Dmel\CG2260 (LD41718p), Drosophila melanogaster

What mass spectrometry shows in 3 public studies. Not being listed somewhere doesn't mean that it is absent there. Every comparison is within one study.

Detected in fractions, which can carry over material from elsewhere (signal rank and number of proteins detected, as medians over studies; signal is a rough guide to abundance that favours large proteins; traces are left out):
Kc167 cells, nucleus; #580 of 3600 (1 study)

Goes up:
dissected guts of adult female Drosophila melanogaster; P. entomophila infection (16 h) vs uninfected: 3.3x (n=5)

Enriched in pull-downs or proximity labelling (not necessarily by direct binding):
oligo-dT polyA+ RNA pull-downs from Drosophila S2 cells; UV crosslinked vs non-crosslinked: 5.5x (n=3)